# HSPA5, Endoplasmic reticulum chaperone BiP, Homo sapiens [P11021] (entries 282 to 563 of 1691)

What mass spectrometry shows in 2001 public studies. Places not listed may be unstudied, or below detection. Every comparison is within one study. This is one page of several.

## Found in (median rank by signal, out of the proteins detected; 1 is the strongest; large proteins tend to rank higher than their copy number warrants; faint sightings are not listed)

fibroblasts (Homo sapiens with Murine respirovirus) [#36 of 7300 (1 study)]
myospheres [#21 of 2500 (1 study)]
olfactory neuroepithelial cells [#23 of 2900 (1 study)]
ARPE-19 cells [#34 of 6600 (2 studies, 20 to 49)]
LPS141 cells [#35 of 6600 (1 study)]
Panc 10.05 cells [#32 of 5500 (1 study)]
oocytes [#19 of 1900 (1 study)]
SCC61 cells [#25 of 3300 (1 study)]
hepatocyte-like cells [#25 of 3300 (1 study)]
MO3.13 cells [#18 of 1700 (3 studies, 1 to 31)]
MRC-5 cells [#26 of 3500 (3 studies, 15 to 29)]
skin fibroblasts [#28 of 3900 (10 studies, middle half 24 to 31)]
pancreatic cancer cell lines [#26 of 3500 (1 study)]
HCC827 cells [#30 of 4500 (2 studies, 12 to 47)]
OVSAHO cells [#31 of 5000 (1 study)]
SeAx cells [#26 of 3500 (1 study)]
SW1990 cells [#37 of 7000 (1 study)]
patient-derived tumoroids [#36 of 6600 (1 study)]
WM-266-4 cells [#22 of 2500 (1 study)]
skeletal muscle myotubes [#26 of 3400 (2 studies, 25 to 27)]
midbrain organoids [#30 of 4400 (2 studies, 26 to 33)]
iPSC-derived microglia [#31 of 4800 (4 studies, 28 to 170)]
MDA-MB-231 cells [#29 of 4100 (40 studies, middle half 20 to 40)]
HFFF2 cells [#37 of 6700 (1 study)]
A1847 cells [#30 of 4400 (1 study)]
aortic endothelial cells [#36 of 6100 (2 studies, 17 to 54)]
internal thoracic artery endothelial cells [#25 of 3000 (1 study)]
naive pluripotent stem cells [#30 of 4300 (1 study)]
blood outgrowth endothelial cells [#42 of 8300 (1 study)]
cortical organoids [#32 of 4800 (5 studies, 8 to 110)]
293T cells [#34 of 5400 (2 studies, 22 to 46)]
pheochromocytoma cells [#28 of 3600 (1 study)]
MKN45 cells [#23 of 2400 (1 study)]
RD cells [#41 of 7700 (2 studies, 12 to 70)]
PNT1A cells [#34 of 5300 (1 study)]
PC-3 and PC-3M cells [#24 of 2600 (1 study)]
Huh7 cells (Homo sapiens with Dengue virus) [#20 of 1800 (1 study)]
SK-MEL-2 cells [#38 of 6600 (1 study)]
SK-MEL-147 cells [#42 of 8000 (1 study)]
colorectal cancer organoids [#32 of 4600 (4 studies, 25 to 90)]
H1688 cells [#22 of 2200 (1 study)]
PL-21 cells [#36 of 5700 (1 study)]
prostate cancer cells [#32 of 4500 (4 studies, 4 to 140)]
kidney endothelial cells [#44 of 8500 (1 study)]
myotubes [#24 of 2500 (3 studies, 13 to 79)]
enteroids [#38 of 6300 (1 study)]
pluripotent stem cells [#36 of 5600 (1 study)]
peripheral blood mononuclear cells [#37 of 5900 (5 studies, 24 to 99)]
transplanted colon organoids [#33 of 4700 (1 study)]
NUGC cells [#23 of 2200 (1 study)]
SK-OV-3 cells [#28 of 3400 (6 studies, 11 to 99)]
COR-L24 cells [#45 of 8500 (1 study)]
cardiac endothelial cells [#45 of 8400 (1 study)]
umbilical vein endothelial cells [#32 of 4100 (6 studies, 9 to 49)]
A-498 cells [#36 of 5300 (2 studies, 25 to 47)]
SQ20B cells [#28 of 3200 (1 study)]
endometrium [#31 of 4000 (1 study)]
C3A cells [#29 of 3400 (1 study)]
embryoid bodies [#42 of 7200 (1 study)]
AGS cells [#36 of 5300 (3 studies, 32 to 47)]
infrarenal aorta [#24 of 2300 (1 study)]
A2780 cells [#39 of 6100 (4 studies, 8 to 120)]
cytotrophoblast progenitor cells [#27 of 2900 (1 study)]
CD8+ CAR-T cells [#40 of 6400 (1 study)]
OCI cells [#27 of 2900 (1 study)]
mesangial cells [#42 of 6800 (1 study)]
lung tumor [#35 of 4700 (5 studies, 25 to 48)]
MKN cells [#24 of 2200 (1 study)]
brain endothelial cells [#47 of 8500 (1 study)]
EOL-1 cells [#39 of 5900 (1 study)]
SIG-M5 cells [#39 of 5800 (1 study)]
colon goblet cells [#42 of 6800 (1 study)]
KM12 cells [#38 of 5500 (2 studies, 28 to 48)]
PC-3 cells [#37 of 5200 (11 studies, middle half 28 to 48)]
lentoid bodies [#48 of 8700 (1 study)]
HBEC3-KT cells [#35 of 4600 (1 study)]
U-937 cells [#36 of 4900 (7 studies, 17 to 78)]
iPSC-derived neuronal cells [#45 of 7600 (1 study)]
macrophages [#31 of 3600 (2 studies, 19 to 43)]
articular chondrocytes [#32 of 4000 (2 studies, 32 to 33)]
prostate tumor xenograft [#20 of 1500 (1 study)]
A375R cells [#39 of 5600 (1 study)]
Caco-2 cells [#35 of 4500 (7 studies, 21 to 100)]
cardiac fibroblasts [#30 of 3200 (2 studies, 14 to 45)]
KM12C cells [#43 of 6800 (1 study)]
lymphoma cell lines [#50 of 9100 (1 study)]
HEL92.1.7 cells [#40 of 5800 (1 study)]
HPNE cells [#27 of 2600 (2 studies, 26 to 28)]
neuroblastoma cells [#21 of 1600 (3 studies, 1 to 40)]
A549 cells (Homo sapiens with Human adenovirus C serotype 5) [#40 of 5600 (1 study)]
MDA-MB-468 cells [#40 of 5600 (5 studies, 31 to 97)]
NCI-H23 cells [#40 of 5400 (2 studies, 11 to 68)]
HCCLM3 cells [#41 of 5800 (1 study)]
bone marrow leukemic blasts [#25 of 2200 (1 study)]
epithelium overlying fibroblastic foci [#27 of 2500 (1 study)]
H441 cells [#47 of 7600 (3 studies, 22 to 64)]
KBM-7 cells [#47 of 7500 (1 study)]
A549 cells (Homo sapiens with Influenza A virus) [#46 of 7100 (4 studies, 14 to 90)]
pancreatic ductal adenocarcinoma xenograft (Homo sapiens with Mus musculus) [#29 of 2800 (1 study)]
Capan-2 cells [#27 of 2400 (3 studies, 26 to 32)]
alveolar type 2 epithelial cells [#28 of 2600 (1 study)]
pleura [#41 of 5500 (1 study)]
SUIT-2.028 cells [#23 of 1700 (1 study)]
LS1034 cells [#49 of 7900 (1 study)]
D283 Med cells [#54 of 9600 (1 study)]
lung endothelial cells [#51 of 8500 (1 study)]
NB1 cells [#50 of 8300 (2 studies, 31 to 70)]
thyroid gland [#35 of 4000 (3 studies, 14 to 50)]
NCI-H660 cells [#54 of 9500 (1 study)]
iPSC-derived cardiomyocytes [#38 of 4600 (8 studies, middle half 32 to 52)]
trophectoderm-like cells [#52 of 8600 (1 study)]
ovarian tumor [#48 of 7300 (3 studies, 40 to 88)]
BxPC-3 cells [#30 of 2800 (4 studies, 16 to 42)]
DLD-1 cells [#35 of 3800 (9 studies, middle half 20 to 45)]
RD cells (Homo sapiens with Enterovirus A71) [#29 of 2600 (1 study)]
LM2 cells [#49 of 7400 (1 study)]
Merkel cell carcinoma xenograft tumor (Homo sapiens with Mus musculus) [#59 of 11000 (1 study)]
MCF-7 cells [#37 of 4200 (37 studies, middle half 25 to 52)]
acute myeloid leukemia cells [#38 of 4300 (1 study)]
ReN-derived astrocytes [#28 of 2300 (1 study)]
placental villi (Homo sapiens with Zika virus) [#33 of 3200 (1 study)]
MOLT-16 cells [#34 of 3400 (1 study)]
3D bone model [#34 of 3300 (1 study)]
MIA PaCa-2 cells [#42 of 5100 (13 studies, middle half 33 to 53)]
stem cell-derived cardiomyocyte aggregates [#37 of 4000 (1 study)]
SH-SY5Y cells [#50 of 7100 (16 studies, middle half 31 to 93)]
NT2 cells [#46 of 6100 (2 studies, 28 to 64)]
HT-1080 cells [#42 of 5000 (5 studies, 13 to 89)]
iPSC-derived macrophages [#40 of 4500 (4 studies, 22 to 77)]
SW1710 cells [#30 of 2500 (1 study)]
monocyte-derived macrophages [#35 of 3400 (11 studies, middle half 22 to 44)]
bronchial epithelial cells [#36 of 3600 (2 studies, 16 to 56)]
GSC456 glioblastoma stem cells [#50 of 7000 (1 study)]
HAP1 cells [#50 of 7000 (11 studies, middle half 25 to 66)]
spleen [#34 of 3200 (1 study)]
LGG275 astrocytoma cells [#44 of 5300 (1 study)]
HMEC-1 cells [#35 of 3300 (1 study)]
AC16 cells [#49 of 6500 (2 studies, 38 to 60)]
NALM-6 cells [#55 of 8100 (1 study)]
HFE cells [#25 of 1700 (1 study)]
THP-1 cells (Homo sapiens with Semliki Forest virus) [#43 of 4900 (1 study)]
Tig120 fibroblasts [#36 of 3500 (1 study)]
CD4+ CAR-T cells [#44 of 5100 (1 study)]
U2OS cells [#43 of 4800 (20 studies, middle half 28 to 64)]
MV4-11 cells [#50 of 6300 (6 studies, 11 to 98)]
gastric tumor tissue [#24 of 1500 (1 study)]
A431/CCKBR cells [#37 of 3500 (1 study)]
dermal microvascular endothelial cells [#51 of 6700 (2 studies, 21 to 81)]
SK-N-BE(2) cells [#50 of 6600 (2 studies, 30 to 71)]
Flp-In T-REx 293 cells [#57 of 8300 (1 study)]
SW620 cells [#44 of 5000 (6 studies, 31 to 57)]
hCMEC/D3 cells [#46 of 5500 (2 studies, 13 to 80)]
Ewing sarcoma xenograft tumors (Homo sapiens with Mus musculus) [#47 of 5600 (1 study)]
trophoblast stem cells [#46 of 5200 (2 studies, 42 to 49)]
monocytes [#34 of 2900 (4 studies, 28 to 55)]
neuroepithelial stem cells [#36 of 3200 (1 study)]
KM12SM cells [#52 of 6700 (1 study)]
TIG-3 cells [#52 of 6700 (1 study)]
iPSC-derived midbrain progenitor cells [#52 of 6700 (1 study)]
intrahepatic cholangiocarcinoma cell lines [#33 of 2700 (1 study)]
lymphoblastoid cells [#38 of 3600 (2 studies, 32 to 45)]
embryonic stem cells [#54 of 7100 (6 studies, 8 to 550)]
Ewing sarcoma cells [#55 of 7300 (1 study)]
placenta barrier model [#54 of 7000 (1 study)]
HCC38 cells [#20 of 960 (1 study)]
colorectal adenoma [#46 of 5200 (2 studies, 35 to 58)]
A549-hACE2 cells (Homo sapiens with Severe acute respiratory syndrome coronavirus 2) [#53 of 6700 (1 study)]
A549-hACE2 cells [#53 of 6700 (1 study)]
ovarian carcinoma [#43 of 4400 (1 study)]
cardiac organoids [#47 of 5200 (2 studies, 45 to 49)]
MUTZ-3 cells [#42 of 4200 (1 study)]
BT-20 cells [#50 of 6000 (2 studies, 27 to 74)]
oral squamous cell carcinoma [#44 of 4600 (1 study)]
colon cancer cells [#51 of 6100 (1 study)]
cancer-associated fibroblasts [#54 of 6700 (2 studies, 14 to 93)]
EGI-1 cells [#50 of 5800 (1 study)]
ME-1 cells [#50 of 5800 (1 study)]
adipose-derived mesenchymal stromal cells [#5 of 57 (1 study)]
Huh7 cells (Homo sapiens with Poliovirus) [#28 of 1800 (1 study)]
HFF-1 cells [#46 of 4700 (4 studies, 20 to 97)]
peripheral blood leukemia cells [#50 of 5600 (3 studies, 42 to 54)]
NCI-H292 cells [#30 of 2000 (1 study)]
HSC-6 cells [#38 of 3200 (1 study)]
OCI-AML3 cells [#44 of 4300 (3 studies, 34 to 180)]
podocytes [#34 of 2700 (2 studies, 29 to 40)]
iPSC-derived neurons [#55 of 6800 (6 studies, 9 to 110)]
A431 cells [#52 of 6200 (4 studies, 31 to 91)]
HMy2.C1R cells [#59 of 7700 (1 study)]
HFF-1 cells (Homo sapiens with Monkeypox virus) [#37 of 3000 (1 study)]
UMRC-2 cells [#33 of 2400 (1 study)]
iPS cells [#39 of 3400 (5 studies, 26 to 63)]
HEL cells [#50 of 5500 (1 study)]
MDA-MB-415 cells [#43 of 4000 (1 study)]
BE(2)-C cells [#50 of 5400 (2 studies, 33 to 67)]
HepaRG cells [#32 of 2200 (3 studies, 25 to 50)]
epidermal keratinocytes [#37 of 2900 (3 studies, 8 to 100)]
small airway [#35 of 2600 (1 study)]
adipose-derived stem cells [#38 of 3100 (1 study)]
Ishikawa cells [#50 of 5400 (2 studies, 24 to 77)]
MCF10A cells [#46 of 4500 (10 studies, middle half 39 to 83)]
A549 cells [#54 of 6100 (32 studies, middle half 40 to 78)]
CD34+ bone marrow cells [#45 of 4100 (1 study)]
K562 cells [#54 of 5900 (24 studies, middle half 25 to 100)]
microglia [#60 of 7200 (1 study)]
CD4+CCR6+ T cells [#50 of 5000 (1 study)]
NCM460 cells [#26 of 1300 (1 study)]
SW480 cells [#57 of 6500 (9 studies, middle half 23 to 72)]
HFF cells infected with parasites (Toxoplasma gondii with Homo sapiens) [#45 of 4000 (1 study)]
bronchial epithelial cells (Homo sapiens with Severe acute respiratory syndrome coronavirus 2) [#52 of 5400 (1 study)]
nasal mucosa [#35 of 2400 (2 studies, 32 to 38)]
Huh-7 Lunet cells [#37 of 2700 (1 study)]
HPAC cells [#35 of 2400 (3 studies, 34 to 38)]
A549-ACE2 cells (Homo sapiens with Severe acute respiratory syndrome coronavirus 2) [#54 of 5700 (3 studies, 27 to 110)]
MDA-MB-436 cells [#29 of 1600 (1 study)]
H1944 cells [#37 of 2700 (1 study)]
skin tumor [#42 of 3500 (2 studies, 41 to 44)]
liver [#49 of 4700 (21 studies, middle half 38 to 82)]
bronchial epithelial cells (Homo sapiens with Severe acute respiratory syndrome-related coronavirus) [#53 of 5400 (1 study)]
monocyte-derived mature dendritic cells (Homo sapiens with Human alphaherpesvirus 2) [#45 of 3900 (1 study)]
RPTEC/TERT1 cells [#42 of 3300 (2 studies, 41 to 43)]
Ramos cells [#49 of 4500 (5 studies, 18 to 85)]
iPSC-derived cortical neurons [#54 of 5500 (2 studies, 41 to 67)]
HPDE cells [#37 of 2500 (1 study)]
HEK293T cells [#50 of 4700 (48 studies, middle half 34 to 91)]
patient-derived glioblastoma cells [#47 of 4100 (1 study)]
ascending colon [#35 of 2300 (1 study)]
JHOC-5 cells [#61 of 6900 (2 studies, 14 to 110)]
endothelial cells [#38 of 2700 (2 studies, 35 to 41)]
HFE145 cells [#36 of 2400 (1 study)]
neural stem cell spheroids [#38 of 2600 (1 study)]
C1R cells [#35 of 2200 (1 study)]
ChiPS4 cells [#46 of 3900 (1 study)]
CD34+ hematopoietic stem/progenitor cells [#62 of 7000 (1 study)]
A375 cells [#55 of 5500 (15 studies, middle half 32 to 66)]
A549-ACE2 cells [#56 of 5700 (3 studies, 24 to 120)]
monocytes (Homo sapiens with Zika virus) [#40 of 2800 (1 study)]
pancreatic stellate cells [#38 of 2600 (2 studies, 35 to 42)]
ACHN cells [#44 of 3400 (1 study)]
peripheral blood AML blasts [#56 of 5500 (1 study)]
distal colon [#30 of 1600 (1 study)]
prostate cancer organoids [#64 of 7100 (1 study)]
colon organoids [#44 of 3300 (3 studies, 38 to 140)]
iPSC-derived skeletal muscle cells [#26 of 1200 (1 study)]
peripheral blood leukocytes [#49 of 4100 (1 study)]
stem cell-derived islets [#53 of 4700 (1 study)]
Huh7 cells (Homo sapiens with Zika virus) [#33 of 1800 (1 study)]
intestinal epithelial cell monolayers [#58 of 5500 (1 study)]
HPAF-II cells [#41 of 2700 (3 studies, 39 to 44)]
MFM223 and MDA-MB-231 cells [#66 of 6900 (1 study)]
mature monocyte-derived dendritic cells [#49 of 3800 (1 study)]
craniopharyngioma [#48 of 3600 (1 study)]
monocyte-derived mature dendritic cells [#50 of 3900 (1 study)]
SK-N-BE(2) cells (Homo sapiens with Human alphaherpesvirus 3) [#60 of 5600 (1 study)]
AsPC-1 cells [#51 of 4000 (3 studies, 27 to 54)]
Huh1 cells [#62 of 5900 (2 studies, 51 to 73)]
glioblastoma [#48 of 3400 (8 studies, middle half 32 to 97)]
limbal epithelial stem cells [#52 of 4100 (1 study)]
medulloblastoma [#72 of 7700 (2 studies, 37 to 110)]
NBL-S cells [#51 of 3900 (1 study)]
SK-MEL-239 cells [#56 of 4700 (1 study)]
cortical neurons [#38 of 2200 (1 study)]
pancreatic tumor [#58 of 5100 (4 studies, 44 to 65)]
HaCaT cells [#40 of 2300 (10 studies, middle half 33 to 80)]
OVCAR-8 cells [#64 of 6000 (3 studies, 22 to 66)]
CFPAC-1 cells [#38 of 2200 (2 studies, 33 to 44)]
placental villi [#47 of 3200 (1 study)]
alveoli [#31 of 1400 (1 study)]
vertebra [#63 of 5700 (1 study)]
PANC-1 cells [#52 of 3800 (10 studies, middle half 39 to 77)]
BEAS-2B cells [#42 of 2500 (3 studies, 39 to 50)]
glioblastoma tumor [#47 of 3100 (1 study)]
A549 cells (Homo sapiens with Severe acute respiratory syndrome coronavirus 2) [#54 of 4100 (4 studies, 21 to 88)]
786-O cells [#34 of 1600 (3 studies, 23 to 76)]
skin-derived mast cells [#54 of 4100 (1 study)]
differentiated neurons [#48 of 3200 (1 study)]
paraganglioma [#50 of 3500 (1 study)]
HEK293T cells (Homo sapiens with Human immunodeficiency virus 1) [#24 of 800 (1 study)]
nasal epithelium ALI culture (Homo sapiens with Severe acute respiratory syndrome coronavirus 2) [#56 of 4300 (1 study)]
RCC4 cells [#68 of 6300 (1 study)]
breast tumor [#49 of 3200 (9 studies, middle half 32 to 55)]
mature monocyte-derived dendritic cells (Homo sapiens with human herpesvirus 1) [#53 of 3800 (1 study)]
AML cells [#67 of 6000 (3 studies, 27 to 120)]